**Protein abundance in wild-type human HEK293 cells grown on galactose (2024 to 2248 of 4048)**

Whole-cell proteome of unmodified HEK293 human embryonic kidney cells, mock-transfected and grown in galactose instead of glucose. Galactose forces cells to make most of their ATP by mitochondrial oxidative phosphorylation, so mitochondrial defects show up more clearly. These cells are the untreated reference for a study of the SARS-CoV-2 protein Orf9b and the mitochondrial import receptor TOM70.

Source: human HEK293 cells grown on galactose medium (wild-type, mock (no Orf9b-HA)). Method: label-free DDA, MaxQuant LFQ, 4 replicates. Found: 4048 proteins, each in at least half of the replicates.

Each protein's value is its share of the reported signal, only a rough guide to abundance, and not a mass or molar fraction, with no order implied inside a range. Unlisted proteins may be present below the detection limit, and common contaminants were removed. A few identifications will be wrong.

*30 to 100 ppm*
Gene	Accession	Protein
ACADVL	P49748	Very long-chain specific acyl-CoA dehydrogenase, mitochondrial
ACP1	P24666	Low molecular weight phosphotyrosine protein phosphatase
ADSL	P30566	Adenylosuccinate lyase
AHCTF1	Q8WYP5	Protein ELYS
AKAP8	O43823	A-kinase anchor protein 8
ALG1	Q9BT22	Chitobiosyldiphosphodolichol beta-mannosyltransferase
ANXA7	P20073	Annexin A7
AP1B1	Q10567	AP-1 complex subunit beta-1
AP2S1	P53680	AP-2 complex subunit sigma
AP3D1	O14617	AP-3 complex subunit delta-1
ARCN1	P48444	Coatomer subunit delta
ARG2	P78540	Arginase-2, mitochondrial
ARL1	P40616	ADP-ribosylation factor-like protein 1
ATP6AP1	Q15904	V-type proton ATPase subunit S1
ATP6V1G1	O75348	V-type proton ATPase subunit G 1
AURKB	Q96GD4	Aurora kinase B
BAX	Q07812	Apoptosis regulator BAX
BCL7A	Q4VC05	B-cell CLL/lymphoma 7 protein family member A
BPNT2	Q9NX62	Golgi-resident adenosine 3',5'-bisphosphate 3'-phosphatase
BRD2	P25440	Bromodomain-containing protein 2
BRD4	O60885	Bromodomain-containing protein 4
C11orf98	E9PRG8	Uncharacterized protein C11orf98
CARM1	Q86X55	Histone-arginine methyltransferase CARM1
CASP8	Q14790	Caspase-8
CCDC137	Q6PK04	Coiled-coil domain-containing protein 137
CCDC51	Q96ER9	Mitochondrial potassium channel
CD2BP2	O95400	CD2 antigen cytoplasmic tail-binding protein 2
CDK4	P11802	Cyclin-dependent kinase 4
CDKAL1	Q5VV42	Threonylcarbamoyladenosine tRNA methylthiotransferase
CDKN2AIP	Q9NXV6	CDKN2A-interacting protein
CDS2	O95674	Phosphatidate cytidylyltransferase 2
CHORDC1	Q9UHD1	Cysteine and histidine-rich domain-containing protein 1
CMSS1	Q9BQ75	Protein CMSS1
COIL	P38432	Coilin
COPS3	Q9UNS2	COP9 signalosome complex subunit 3
COPS4	Q9BT78	COP9 signalosome complex subunit 4
COQ8B	Q96D53	Atypical kinase COQ8B, mitochondrial
COQ9	O75208	Ubiquinone biosynthesis protein COQ9, mitochondrial
CORO1B	Q9BR76	Coronin-1B
CPNE1	Q99829	Copine-1
CPSF3	Q9UKF6	Cleavage and polyadenylation specificity factor subunit 3
CREB1	P16220	Cyclic AMP-responsive element-binding protein 1
CRKL	P46109	Crk-like protein
CSNK2A2	P19784	Casein kinase II subunit alpha'
CTNNB1	P35222	Catenin beta-1
CTR9	Q6PD62	RNA polymerase-associated protein CTR9 homolog
CTSA	P10619	Lysosomal protective protein
CUX1	P39880	Homeobox protein cut-like 1
CYB5R1	Q9UHQ9	NADH-cytochrome b5 reductase 1
CYFIP1	Q7L576	Cytoplasmic FMR1-interacting protein 1
CZIB	Q9NWV4	CXXC motif containing zinc binding protein
DBNL	Q9UJU6	Drebrin-like protein
DDX51	Q8N8A6	ATP-dependent RNA helicase DDX51
DHTKD1	Q96HY7	2-oxoadipate dehydrogenase complex component E1
DHX38	Q92620	Pre-mRNA-splicing factor ATP-dependent RNA helicase PRP16
DIDO1	Q9BTC0	Death-inducer obliterator 1
DNAJC10	Q8IXB1	DnaJ homolog subfamily C member 10
DNAJC5	Q9H3Z4	DnaJ homolog subfamily C member 5
DNASE2	O00115	Deoxyribonuclease-2-alpha
DOCK7	Q96N67	Dedicator of cytokinesis protein 7
DPP3	Q9NY33	Dipeptidyl peptidase 3
DPYSL3	Q14195	Dihydropyrimidinase-related protein 3
DYNLL2	Q96FJ2	Dynein light chain 2, cytoplasmic
EEA1	Q15075	Early endosome antigen 1
EEF1A2	Q05639	Elongation factor 1-alpha 2
EFNB1	P98172	Ephrin-B1
EHMT1	Q9H9B1	Histone-lysine N-methyltransferase EHMT1
ENAH	Q8N8S7	Protein enabled homolog
EPCAM	P16422	Epithelial cell adhesion molecule
EPHA2	P29317	Ephrin type-A receptor 2
EPPK1	P58107	Epiplakin
ESYT2	A0FGR8	Extended synaptotagmin-2
FAHD2A	Q96GK7	Oxaloacetate tautomerase FAHD2A, mitochondrial
FAS	P25445	Tumor necrosis factor receptor superfamily member 6
FIS1	Q9Y3D6	Mitochondrial fission 1 protein
G3BP2	Q9UN86	Ras GTPase-activating protein-binding protein 2
GALNT7	Q86SF2	N-acetylgalactosaminyltransferase 7
GATAD2A	Q86YP4	Transcriptional repressor p66-alpha
GID8	Q9NWU2	Glucose-induced degradation protein 8 homolog
GNPNAT1	Q96EK6	Glucosamine 6-phosphate N-acetyltransferase
GOLGB1	Q14789	Golgin subfamily B member 1
GPS1	Q13098	COP9 signalosome complex subunit 1
GPT2	Q8TD30	Alanine aminotransferase 2
GTF3C4	Q9UKN8	General transcription factor 3C polypeptide 4
HDGFL3	Q9Y3E1	Hepatoma-derived growth factor-related protein 3
HLA-B	P01889	HLA class I histocompatibility antigen, B alpha chain
HMGCL	P35914	Hydroxymethylglutaryl-CoA lyase, mitochondrial
HNRNPLL	Q8WVV9	Heterogeneous nuclear ribonucleoprotein L-like
HSPA13	P48723	Heat shock 70 kDa protein 13
IDE	P14735	Insulin-degrading enzyme
IDH1	O75874	Isocitrate dehydrogenase [NADP] cytoplasmic
IFI30	P13284	Gamma-interferon-inducible lysosomal thiol reductase
IGF2BP2	Q9Y6M1	Insulin-like growth factor 2 mRNA-binding protein 2
IMP3	Q9NV31	U3 small nucleolar ribonucleoprotein protein IMP3
IMP4	Q96G21	U3 small nucleolar ribonucleoprotein protein IMP4
IRF2BP1	Q8IU81	Interferon regulatory factor 2-binding protein 1
IRF2BP2	Q7Z5L9	Interferon regulatory factor 2-binding protein 2
IRGQ	Q8WZA9	Immunity-related GTPase family Q protein
ISOC1	Q96CN7	Isochorismatase domain-containing protein 1
ISY1	Q9ULR0	Pre-mRNA-splicing factor ISY1 homolog
ITPR3	Q14573	Inositol 1,4,5-trisphosphate-gated calcium channel ITPR3
KMT2A	Q03164	Histone-lysine N-methyltransferase 2A
LEO1	Q8WVC0	RNA polymerase-associated protein LEO1
LYPLA1	O75608	Acyl-protein thioesterase 1
LYRM2	Q9NU23	LYR motif-containing protein 2
MACROD1	Q9BQ69	ADP-ribose glycohydrolase MACROD1
MAP1LC3B2/MAP1LC3B/MAP1LC3A	A6NCE7	Microtubule-associated protein 1 light chain 3 beta 2
MAPK1	P28482	Mitogen-activated protein kinase 1
MCTS1	Q9ULC4	Malignant T-cell-amplified sequence 1
MINPP1	Q9UNW1	Multiple inositol polyphosphate phosphatase 1
MMTAG2	Q9BU76	Multiple myeloma tumor-associated protein 2
MOSPD2	Q8NHP6	Motile sperm domain-containing protein 2
MPHOSPH6	Q99547	M-phase phosphoprotein 6
MRPL16	Q9NX20	Large ribosomal subunit protein uL16m
MRPL21	Q7Z2W9	Large ribosomal subunit protein bL21m
MRPL42	Q9Y6G3	Large ribosomal subunit protein mL42
MRPL51	Q4U2R6	Large ribosomal subunit protein mL51
MRPL55	Q7Z7F7	Large ribosomal subunit protein mL55
MSH2	P43246	DNA mismatch repair protein Msh2
MSI2	Q96DH6	RNA-binding protein Musashi homolog 2
MYO1B	O43795	Unconventional myosin-Ib
MYO1C	O00159	Unconventional myosin-Ic
MYO1D	O94832	Unconventional myosin-Id
NAA15	Q9BXJ9	N-alpha-acetyltransferase 15, NatA auxiliary subunit
NAE1	Q13564	NEDD8-activating enzyme E1 regulatory subunit
NAP1L4	Q99733	Nucleosome assembly protein 1-like 4
NCBP1	Q09161	Nuclear cap-binding protein subunit 1
NDUFB6	O95139	NADH dehydrogenase [ubiquinone] 1 beta subcomplex subunit 6
NFXL1	Q6ZNB6	NF-X1-type zinc finger protein NFXL1
NHERF1	O14745	Na(+)/H(+) exchange regulatory cofactor NHE-RF1
NOB1	Q9ULX3	RNA-binding protein NOB1
NSD2	O96028	Histone-lysine N-methyltransferase NSD2
NT5DC2	Q9H857	5'-nucleotidase domain-containing protein 2
OSBPL8	Q9BZF1	Oxysterol-binding protein-related protein 8
PAFAH1B1	P43034	Platelet-activating factor acetylhydrolase IB subunit beta
PALS2	Q9NZW5	Protein PALS2
PARN	O95453	Poly(A)-specific ribonuclease PARN
PCBD1	P61457	Pterin-4-alpha-carbinolamine dehydratase
PCYOX1	Q9UHG3	Prenylcysteine oxidase 1
PDE12	Q6L8Q7	2',5'-phosphodiesterase 12
PEX14	O75381	Peroxisomal membrane protein PEX14
PHC2	Q8IXK0	Polyhomeotic-like protein 2
PICALM	Q13492	Phosphatidylinositol-binding clathrin assembly protein
PIGS	Q96S52	GPI-anchor transamidase component PIGS
PML	P29590	Protein PML
POLR1F	Q3B726	DNA-directed RNA polymerase I subunit RPA43
POLR3G	O15318	DNA-directed RNA polymerase III subunit RPC7
POM121C	A8CG34	Nuclear envelope pore membrane protein POM 121C
PPIC	P45877	Peptidyl-prolyl cis-trans isomerase C
PPIG	Q13427	Peptidyl-prolyl cis-trans isomerase G
PPP1R8	Q12972	Nuclear inhibitor of protein phosphatase 1
PPP2R5D	Q14738	Serine/threonine-protein phosphatase 2A 56 kDa regulatory subunit delta isoform
PRAF2	O60831	PRA1 family protein 2
PRC1	O43663	Protein regulator of cytokinesis 1
PRCP	P42785	Lysosomal Pro-X carboxypeptidase
PRPF38B	Q5VTL8	Pre-mRNA-splicing factor 38B
PRXL2A	Q9BRX8	Peroxiredoxin-like 2A
PSMD10	O75832	26S proteasome non-ATPase regulatory subunit 10
PTK7	Q13308	Inactive tyrosine-protein kinase 7
RAB1B	Q9H0U4	Ras-related protein Rab-1B
RAP1A	P62834	Ras-related protein Rap-1A
RCC1L	Q96I51	RCC1-like G exchanging factor-like protein
RDX	P35241	Radixin
RIDA	P52758	2-iminobutanoate/2-iminopropanoate deaminase
RIOX1	Q9H6W3	Ribosomal oxygenase 1
RNPEP	Q9H4A4	Aminopeptidase B
SART1	O43290	U4/U6.U5 tri-snRNP-associated protein 1
SCAF1	Q9H7N4	Splicing factor, arginine/serine-rich 19
SCAF11	Q99590	Protein SCAF11
SCML1	Q9UN30	Sex comb on midleg-like protein 1
SCYL1	Q96KG9	N-terminal kinase-like protein
SDAD1	Q9NVU7	Protein SDA1 homolog
SEC23B	Q15437	Protein transport protein Sec23B
SERPINB6	P35237	Serpin B6
SFT2D3	Q587I9	Vesicle transport protein SFT2C
SGPL1	O95470	Sphingosine-1-phosphate lyase 1
SLC30A1	Q9Y6M5	Proton-coupled zinc antiporter SLC30A1
SLC39A14	Q15043	Metal cation symporter ZIP14
SLC7A1	P30825	High affinity cationic amino acid transporter 1
SMARCD1	Q96GM5	SWI/SNF-related matrix-associated actin-dependent regulator of chromatin subfamily D member 1
SMS	P52788	Spermine synthase
SPRYD4	Q8WW59	SPRY domain-containing protein 4
SRCAP	Q6ZRS2	Helicase SRCAP
STT3B	Q8TCJ2	Dolichyl-diphosphooligosaccharide--protein glycosyltransferase subunit STT3B
STX8	Q9UNK0	Syntaxin-8
STXBP2	Q15833	Syntaxin-binding protein 2
STXBP3	O00186	Syntaxin-binding protein 3
SUGP2	Q8IX01	SURP and G-patch domain-containing protein 2
TAMM41	Q96BW9	Phosphatidate cytidylyltransferase, mitochondrial
TAPBP	O15533	Tapasin
TCEA1	P23193	Transcription elongation factor A protein 1
TELO2	Q9Y4R8	Telomere length regulation protein TEL2 homolog
TERF2	Q15554	Telomeric repeat-binding factor 2
TERF2IP	Q9NYB0	Telomeric repeat-binding factor 2-interacting protein 1
TEX264	Q9Y6I9	Testis-expressed protein 264
THNSL1	Q8IYQ7	Threonine synthase-like 1
THOC5	Q13769	THO complex subunit 5
THOP1	P52888	Thimet oligopeptidase
TIMM22	Q9Y584	Mitochondrial import inner membrane translocase subunit Tim22
TIMM29	Q9BSF4	Mitochondrial import inner membrane translocase subunit Tim29
TMEM205	Q6UW68	Transmembrane protein 205
TMEM214	Q6NUQ4	Transmembrane protein 214
TMEM70	Q9BUB7	Transmembrane protein 70, mitochondrial
TOX4	O94842	TOX high mobility group box family member 4
TPD52	P55327	Tumor protein D52
TRIM25	Q14258	E3 ubiquitin/ISG15 ligase TRIM25
TRIP13	Q15645	Pachytene checkpoint protein 2 homolog
UBE2S	Q16763	Ubiquitin-conjugating enzyme E2 S
UCHL3	P15374	Ubiquitin carboxyl-terminal hydrolase isozyme L3
USO1	O60763	General vesicular transport factor p115
USP36	Q9P275	Ubiquitin carboxyl-terminal hydrolase 36
USP5	P45974	Ubiquitin carboxyl-terminal hydrolase 5
VPS26A	O75436	Vacuolar protein sorting-associated protein 26A
VPS4A	Q9UN37	Vacuolar protein sorting-associated protein 4A
WDR74	Q6RFH5	WD repeat-containing protein 74
XAB2	Q9HCS7	Pre-mRNA-splicing factor SYF1
XPC	Q01831	DNA repair protein complementing XP-C cells
XPO7	Q9UIA9	Exportin-7
YBEY	P58557	Endoribonuclease YbeY
YES1	P07947	Tyrosine-protein kinase Yes
YRDC	Q86U90	Threonylcarbamoyl-AMP synthase
ZC3H18	Q86VM9	Zinc finger CCCH domain-containing protein 18
ZC3HAV1	Q7Z2W4	Zinc finger CCCH-type antiviral protein 1
ZMYND8	Q9ULU4	MYND-type zinc finger-containing chromatin reader ZMYND8
ZNF512	Q96ME7	Zinc finger protein 512